Aminopeptidase N (ANPEP) in Felis catus

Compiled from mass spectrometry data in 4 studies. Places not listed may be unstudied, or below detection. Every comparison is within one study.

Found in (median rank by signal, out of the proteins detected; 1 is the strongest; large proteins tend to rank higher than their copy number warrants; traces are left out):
  renal cortex	no. 150 of 2600 (1 study)
  renal medulla	no. 200 of 2400 (1 study)
  connective tissue	no. 230 of 1800 (1 study)
  urine	no. 120 of 200 (1 study)
  oocytes	no. 730 of 3200 (1 study)